Title: Fecal metabolites in tumor-bearing female C57BL/6J mice: high-cellulose purified diet with 1.9% inulin versus low-fiber purified diet under anti-PD-1

Female C57BL/6J mice were switched to purified diets a week before subcutaneous B16-OVA melanoma cells were implanted. Once the tumors were established, the mice were treated with anti-PD-1 checkpoint antibody. Feces were collected the morning after the sixth dose. The test diet adds a large amount of cellulose, an insoluble and poorly fermented fiber, plus a small amount of inulin, a soluble fructan that gut bacteria ferment; the control diet is low in cellulose and has no inulin.

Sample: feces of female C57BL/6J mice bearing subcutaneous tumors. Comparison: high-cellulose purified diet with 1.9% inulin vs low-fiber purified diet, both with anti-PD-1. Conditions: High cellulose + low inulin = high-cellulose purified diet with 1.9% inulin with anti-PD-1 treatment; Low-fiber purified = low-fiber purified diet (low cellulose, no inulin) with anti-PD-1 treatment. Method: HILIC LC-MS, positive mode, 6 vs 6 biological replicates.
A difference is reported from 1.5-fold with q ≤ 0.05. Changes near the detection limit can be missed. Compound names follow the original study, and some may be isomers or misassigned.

Of 231 compounds compared, 22 were higher and 27 lower in “High cellulose + low inulin” than in “Low-fiber purified”.

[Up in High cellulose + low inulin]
• Stearamide  5.6x, 6/6 agree
• PG 16:0_18:0  5x, 6/6 agree
• PE P-18:0/20:4  4.9x, 6/6 agree
• PE P-16:0/22:6  4.3x, 6/6 agree
• PE 20:4_18:0  3.8x, 6/6 agree
• PE P-18:1/20:4  3.7x, 6/6 agree
• Creatine  3.6x, 6/6 agree
• PE P-16:0/20:4  3.6x, 6/6 agree
• PC 28:0  3.3x, 6/6 agree
• Formylglutathione  3x, 6/6 agree
• PG 34:1  3x, 6/6 agree
• Phosphorylcholine  3x, 6/6 agree
• Palmitamide  2.7x, 6/6 agree
• LPC 14:0  2.6x, 6/6 agree
• PE P-35:0  2.5x, 6/6 agree
• LPC 20:3  2.5x, 6/6 agree
• Ornithine  2.2x, 6/6 agree
• Glycerophosphocholine  2.2x, 6/6 agree
• PC 16:0/16:1  2.1x, 6/6 agree
• N1-Methyl-4-pyridone-3-carboxamide  2.1x, 6/6 agree
• N-Acetylornithine  2.1x, 6/6 agree
• PC 16:0/14:0  1.9x, 6/6 agree

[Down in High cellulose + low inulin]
• Pro-Ile  17x, 6/6 agree
• Pro-Leu  13x, 6/6 agree
• Methylimidazoleacetic acid  5.8x, 6/6 agree
• Ser-Leu  5.7x, 6/6 agree
• CAR 17:0  5.4x, 6/6 agree
• Leucyl-Leucine  4.9x, 6/6 agree
• Lactose  3.9x, 6/6 agree
• Leucyl-Valine  3.1x, 6/6 agree
• Histidine  3.1x, 6/6 agree
• Oleoylethanolamide  3x, 6/6 agree
• 5-Methylcytidine  2.9x, 6/6 agree
• 2-Aminooctanoic acid  2.8x, 6/6 agree
• Dihydroceramide C2  2.7x, 6/6 agree
• Pro-Val  2.6x, 6/6 agree
• CAR 11:0;Me2  2.4x, 6/6 agree
• Sphinganine  2.4x, 6/6 agree
• 3-Ketosphingosine  2.4x, 6/6 agree
• Dimethylarginine  2.4x, 6/6 agree
• Trimethylhistidine  2.4x, 6/6 agree
• 3-Methoxytyramine  2.3x, 6/6 agree
• Val-Tyr  2.2x, 6/6 agree
• Oleamide  2.2x, 6/6 agree
• Sphingosine  2.2x, 6/6 agree
• Glutaminyl-Glutamic acid  2x, 6/6 agree
• Glycylproline  1.9x, 6/6 agree
• 4-Guanidinobutanoic acid  1.9x, 6/6 agree
• Netilmicin  1.7x, 6/6 agree

Short proline- and leucine-containing dipeptides such as Pro-Ile, Pro-Leu and Leucyl-Leucine are strongly lower with added fiber, while several ether-linked (plasmalogen) ethanolamine phospholipids are higher. A high-cellulose diet without inulin shows essentially the same pattern, so cellulose rather than the small inulin dose likely accounts for most of it. All mice carried tumors and received anti-PD-1, so the comparison isolates diet only within that setting.